## LTPG22 (Non-specific lipid transfer protein GPI-anchored 22) in Arabidopsis thaliana

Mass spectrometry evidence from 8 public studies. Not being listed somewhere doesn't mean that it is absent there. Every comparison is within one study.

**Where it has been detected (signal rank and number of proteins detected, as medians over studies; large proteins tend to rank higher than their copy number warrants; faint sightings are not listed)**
• dry seed: rank 610 of 2800 (1 study)
• root: rank 2100 of 6600 (5 studies, 1400 to 4200)

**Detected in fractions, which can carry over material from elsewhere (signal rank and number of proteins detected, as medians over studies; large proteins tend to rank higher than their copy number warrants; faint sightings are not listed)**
• root, plasma membrane: rank 770 of 4800 (1 study)

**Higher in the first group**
• nitrogen starvation vs control with nitrogen — Arabidopsis thaliana Col-0 plants — quantified only in nitrogen starvation (n=4)

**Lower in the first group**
• 10 mM KNO3 vs 1 mM KNO3, in Col-0 wild type — roots of 11-day-old Arabidopsis thaliana seedlings — 2.4-fold (n=4)
• 10 mM KNO3 vs 1 mM KNO3, in anac mutant — roots of 11-day-old Arabidopsis thaliana seedlings — 2.5-fold (n=3)